5PtaseI, Inositol-polyphosphate 5-phosphatase, Drosophila melanogaster

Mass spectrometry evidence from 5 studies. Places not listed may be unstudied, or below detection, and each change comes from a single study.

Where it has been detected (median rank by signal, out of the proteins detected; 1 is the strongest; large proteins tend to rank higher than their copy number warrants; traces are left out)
  prepupa	rank 1500 of 6900 (1 study)
  larva	rank 1400 of 5000 (1 study)
  head	rank 1500 of 5300 (3 studies, 1200 to 1600)

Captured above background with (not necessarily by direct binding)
  detour:GFP pull-down vs GFP alone, in anti-GFP pull-downs from Drosophila S2 cells vs anti-GFP pull-downs from Drosophila S2 cells expressing GFP: quantified only in detour:GFP (n=3)